== Drosophila melanogaster UbcE2H Ubiquitin-conjugating enzyme E2 H ==

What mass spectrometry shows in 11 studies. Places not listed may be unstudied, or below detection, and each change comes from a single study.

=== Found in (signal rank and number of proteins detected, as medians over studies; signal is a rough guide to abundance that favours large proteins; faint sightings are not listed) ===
  prepupa — #1600 of 6900 (1 study)
  embryo — #1000 of 1600 (1 study)
  S2R+ cells — #1700 of 4200 (1 study)
  midgut — #1400 of 2400 (1 study)
  head — #2500 of 5300 (3 studies, 2500 to 3000)
  testis — #3200 of 5700 (1 study)

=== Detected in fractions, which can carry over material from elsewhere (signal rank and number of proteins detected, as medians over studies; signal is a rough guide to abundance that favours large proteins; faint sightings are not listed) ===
  L2-4 cells, final pellet — #350 of 3300 (1 study)

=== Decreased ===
  heterozygous atg2 mutation vs mtDNA mutator alone — whole third instar Drosophila melanogaster larvae — 1.5× (n=4)

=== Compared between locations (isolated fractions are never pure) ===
  jump muscle vs flight muscle — Drosophila melanogaster — 1.4× higher (n=2)